**G3BP1 G3BP stress granule assembly factor 1, Canis lupus**

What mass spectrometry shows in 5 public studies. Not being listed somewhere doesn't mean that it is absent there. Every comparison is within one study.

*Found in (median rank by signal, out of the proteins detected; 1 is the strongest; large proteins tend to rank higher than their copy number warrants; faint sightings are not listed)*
- endothelial colony-forming cells; #40 of 7200 (1 study)
- MDCK cells (Canis lupus familiaris with Influenza A virus); #310 of 1300 (1 study)
- SI-6 cells (Canis lupus familiaris with Influenza A virus); #340 of 1300 (1 study)
- mammary tumor; #870 of 2000 (1 study)

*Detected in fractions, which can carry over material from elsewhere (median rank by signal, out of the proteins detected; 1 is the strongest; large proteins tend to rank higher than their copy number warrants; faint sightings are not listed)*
- jejunum, mucus; #820 of 3500 (1 study)
- duodenum, mucus; #900 of 3300 (1 study)
- distal colon, mucus; #1000 of 3600 (1 study)

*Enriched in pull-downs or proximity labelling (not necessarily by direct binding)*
- Pals1-APEX2-EGFP with H2O2 (0 min) vs no-peroxide control [streptavidin pull-downs of APEX2 proximity-labelled proteins from MDCK-II cells]: 6.9× (n=3)